MDM2 knockout versus non-targeting control in SARS-CoV-2-infected human A549 cells expressing ACE2

MDM2 is an E3 ubiquitin ligase best known for tagging the tumour suppressor p53 for proteasomal degradation, so its loss normally stabilises p53 and switches on p53 target genes. A549 lung adenocarcinoma cells engineered to express the SARS-CoV-2 receptor ACE2 and a red fluorescent histone were given either an MDM2-targeting or a non-targeting CRISPR guide, infected with SARS-CoV-2, and lysed whole. MDM2 is proposed to ubiquitinate ACE2 at lysine 788 and so limit its abundance and the uptake of the virus.

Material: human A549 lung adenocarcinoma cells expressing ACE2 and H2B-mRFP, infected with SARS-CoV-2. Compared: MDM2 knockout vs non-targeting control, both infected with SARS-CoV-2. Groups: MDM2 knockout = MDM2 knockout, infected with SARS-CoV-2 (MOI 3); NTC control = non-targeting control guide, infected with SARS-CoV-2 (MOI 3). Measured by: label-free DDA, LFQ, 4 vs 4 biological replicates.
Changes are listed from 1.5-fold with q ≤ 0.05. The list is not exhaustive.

Of 3232 proteins compared, 59 were higher and 28 lower in “MDM2 knockout” than in “NTC control”.

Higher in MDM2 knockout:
Fibulin-1 (FBLN1) [P23142]: 12-fold; OTU domain-containing protein 4 (OTUD4) [Q01804]: 2.7-fold; ADP-ribose glycohydrolase MACROD1 (MACROD1) [Q9BQ69]: 2.7-fold; Zinc finger protein 609 (ZNF609) [O15014]: 2.4-fold; Anthrax toxin receptor 1 (ANTXR1) [Q9H6X2]: 2.3-fold; Ras GTPase-activating-like protein IQGAP2 (IQGAP2) [Q13576]: 2.3-fold; Angiotensin-converting enzyme 2 (ACE2) [Q9BYF1]: 2.3-fold; Wolframin (WFS1) [O76024]: 2.2-fold; Aminoacylase-1 (ACY1) [Q03154]: 2.2-fold; Gelsolin (GSN) [P06396]: 2.1-fold; NADPH:adrenodoxin oxidoreductase, mitochondrial (FDXR) [P22570]: 1.8-fold; Cadherin-17 (CDH17) [Q12864]: 1.8-fold; Mucin-5AC (MUC5AC) [P98088]: 1.8-fold; Aldehyde dehydrogenase, dimeric NADP-preferring (ALDH3A1) [P30838]: 1.8-fold.
Syntaxin-4 (STX4) [Q12846]: 1.8-fold; Cell adhesion molecule CEACAM6 (CEACAM6) [P40199]: 1.8-fold; Cytochrome b-c1 complex subunit 6, mitochondrial (UQCRH) [P07919]: 1.8-fold; Monoglyceride lipase (MGLL) [Q99685]: 1.7-fold; Adenosine deaminase (ADA) [P00813]: 1.7-fold; Supervillin (SVIL) [O95425]: 1.7-fold; PEST proteolytic signal-containing nuclear protein (PCNP) [Q8WW12]: 1.7-fold; Dynactin subunit 6 (DCTN6) [O00399]: 1.7-fold; CDK5 regulatory subunit-associated protein 2 (CDK5RAP2) [Q96SN8]: 1.7-fold; Afadin (AFDN) [P55196]: 1.7-fold; Dipeptidyl peptidase 1 (CTSC) [P53634]: 1.7-fold; Lysosomal alpha-glucosidase (GAA) [P10253]: 1.6-fold; Protein NDRG1 (NDRG1) [Q92597]: 1.6-fold; Pre-mRNA-splicing factor SYF1 (XAB2) [Q9HCS7]: 1.6-fold.
Annexin A13 (ANXA13) [P27216]: 1.6-fold; ADP-ribosyl cyclase/cyclic ADP-ribose hydrolase 1 (CD38) [P28907]: 1.6-fold; Glutathione S-transferase kappa 1 (GSTK1) [Q9Y2Q3]: 1.6-fold; Cytochrome b5 (CYB5A) [P00167]: 1.6-fold; TBC1 domain family member 2A (TBC1D2) [Q9BYX2]: 1.6-fold; UDP-glucuronosyltransferase 1A6 (UGT1A6) [P19224]: 1.6-fold; 15-hydroxyprostaglandin dehydrogenase [NAD(+)] (HPGD) [P15428]: 1.6-fold; High mobility group nucleosome-binding domain-containing protein 5 (HMGN5) [P82970]: 1.6-fold; Liprin-alpha-1 (PPFIA1) [Q13136]: 1.6-fold; Major prion protein (PRNP) [P04156]: 1.5-fold; Cysteine-rich protein 2 (CRIP2) [P52943]: 1.5-fold; Superoxide dismutase [Mn], mitochondrial (SOD2) [P04179]: 1.5-fold; Condensin-2 complex subunit G2 (NCAPG2) [Q86XI2]: 1.5-fold; DNA-directed RNA polymerase II subunit RPB4 (POLR2D) [O15514]: 1.5-fold.
Inositol polyphosphate 4-phosphatase type II (INPP4B) [O15327]: 1.5-fold; Plasminogen activator inhibitor 1 (SERPINE1) [P05121]: 1.5-fold; Melanotransferrin (MELTF) [P08582]: 1.5-fold; Protein phosphatase 3 catalytic subunit alpha (PPP3CA/PPP3CB) [Q08209]: 1.5-fold; NADH-cytochrome b5 reductase 3 (CYB5R3) [P00387]: 1.5-fold; Sulfotransferase 1A4 (SULT1A4/SULT1A3) [P0DMN0]: 1.5-fold; DNA damage-binding protein 2 (DDB2) [Q92466]: 1.5-fold; Nicotinamide N-methyltransferase (NNMT) [P40261]: 1.5-fold; Protein S100-A3 (S100A3) [P33764]: 1.5-fold; Integrin alpha-5 (ITGA5) [P08648]: 1.5-fold; Soluble lamin-associated protein of 75 kDa (FAM169A) [Q9Y6X4]: 1.5-fold; Peroxisomal acyl-coenzyme A oxidase 3 (ACOX3) [O15254]: 1.5-fold; Rho guanine nucleotide exchange factor 12 (ARHGEF12) [Q9NZN5]: 1.5-fold.

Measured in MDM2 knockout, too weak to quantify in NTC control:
G patch domain-containing protein 1 (GPATCH1) [Q9BRR8]: 4/4 replicates; Protein ELYS (AHCTF1) [Q8WYP5]: 4/4 replicates; Large ribosomal subunit protein uL1m (MRPL1) [Q9BYD6]: 4/4 replicates; Zinc finger and BTB domain-containing protein 11 (ZBTB11) [O95625]: 4/4 replicates.

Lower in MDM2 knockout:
ATPase inhibitor, mitochondrial (ATP5IF1) [Q9UII2]: 4.2-fold; Carbamoyl-phosphate synthase [ammonia], mitochondrial (CPS1) [P31327]: 3.3-fold; Histone H1.5 (H1-5) [P16401]: 2.2-fold; Dihydropyrimidinase-related protein 3 (DPYSL3) [Q14195]: 2-fold; WD repeat and HMG-box DNA-binding protein 1 (WDHD1) [O75717]: 2-fold; Stathmin (STMN1) [P16949]: 1.9-fold; Syntaxin-binding protein 1 (STXBP1) [P61764]: 1.8-fold; Protein SAAL1 (SAAL1) [Q96ER3]: 1.8-fold; mRNA turnover protein 4 homolog (MRTO4) [Q9UKD2]: 1.8-fold; DNA polymerase alpha catalytic subunit (POLA1) [P09884]: 1.8-fold; Serine/threonine-protein kinase PRP4 homolog (PRP4K) [Q13523]: 1.7-fold; Deoxyhypusine synthase (DHPS) [P49366]: 1.7-fold; NADH-ubiquinone oxidoreductase chain 1 (MT-ND1) [P03886]: 1.7-fold; Rho guanine nucleotide exchange factor 28 (ARHGEF28) [Q8N1W1]: 1.7-fold; Gasdermin-E (GSDME) [O60443]: 1.6-fold; Reticulon-4 receptor-like 2 (RTN4RL2) [Q86UN3]: 1.6-fold; Mannose-P-dolichol utilization defect 1 protein (MPDU1) [O75352]: 1.6-fold; TBC1 domain family member 5 (TBC1D5) [Q92609]: 1.6-fold; Hexokinase HKDC1 (HKDC1) [Q2TB90]: 1.6-fold; Nucleoporin p54 (NUP54) [Q7Z3B4]: 1.6-fold; Large neutral amino acids transporter small subunit 1 (SLC7A5) [Q01650]: 1.5-fold; Replication factor C subunit 1 (RFC1) [P35251]: 1.5-fold; Protein mago nashi homolog (MAGOH/MAGOHB) [P61326]: 1.5-fold; Acetyl-CoA acetyltransferase, cytosolic (ACAT2) [Q9BWD1]: 1.5-fold; Dynein light chain Tctex-type 1 (DYNLT1) [P63172]: 1.5-fold; Ubiquitin-conjugating enzyme E2 E2 (UBE2E2/UBE2E3) [Q96LR5]: 1.5-fold.

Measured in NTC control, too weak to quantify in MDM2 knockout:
Lanosterol synthase (LSS) [P48449]: 4/4 replicates; Mediator of RNA polymerase II transcription subunit 4 (MED4) [Q9NPJ6]: 4/4 replicates.

ACE2 rises in the knockout, as do the p53 targets FDXR and NDRG1. DNA replication and proliferation proteins fall, including POLA1, WDHD1, RFC1 and stathmin, which fits a p53-driven slowdown of the cell cycle. ACE2 in these cells comes from an introduced transgene, and a knockout line compared with a single control line can also differ through clonal variation unrelated to MDM2.